Arabidopsis thaliana PTAC17, At1g80480

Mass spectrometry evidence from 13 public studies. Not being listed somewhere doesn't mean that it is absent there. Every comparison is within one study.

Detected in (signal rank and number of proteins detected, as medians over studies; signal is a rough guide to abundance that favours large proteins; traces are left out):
leaf — rank 1100 of 1800 (5 studies, 640 to 1600)
mature pollen — rank 2000 of 3700 (1 study)
whole plant — rank 4300 of 10000 (1 study)
seed — rank 3800 of 7800 (1 study)

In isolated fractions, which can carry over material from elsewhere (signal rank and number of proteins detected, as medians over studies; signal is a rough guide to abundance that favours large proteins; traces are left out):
cell suspension culture, soluble fraction — rank 790 of 6000 (1 study)

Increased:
imbibed (48 h) vs after-ripened seeds, monosomal fraction, in seeds of Arabidopsis thaliana accession Col-0: 5.2-fold (n=3)
imbibed (48 h) vs freshly harvested seeds, polysomal fraction, in seeds of Arabidopsis thaliana accession Col-0: 15-fold (n=3)

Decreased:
Cvi-0 vs Col-0, imbibed seeds, monosomal fraction, in seeds of Arabidopsis thaliana accession Cvi-0 vs seeds of Arabidopsis thaliana accession Col-0: 4.9-fold (n=3)
Cvi-0 vs Col-0, imbibed seeds, polysomal fraction, in seeds of Arabidopsis thaliana accession Cvi-0 vs seeds of Arabidopsis thaliana accession Col-0: 2.9-fold (n=3)
lincomycin vs untreated, in Col-0, in 6-day-old Arabidopsis thaliana Col-0 seedlings: 2.5-fold (n=3)
var1-1 mutant vs wild type, under cold stress at 12 °C, in whole Arabidopsis thaliana plants: 1.6-fold (n=3)

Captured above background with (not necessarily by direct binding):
inactive proAtLEGbeta-C211A pull-down vs lysate alone, in His-tag pull-downs from leaf lysate of Arabidopsis thaliana VPE0 (legumain-free) mutant plants: 7.6-fold (n=3)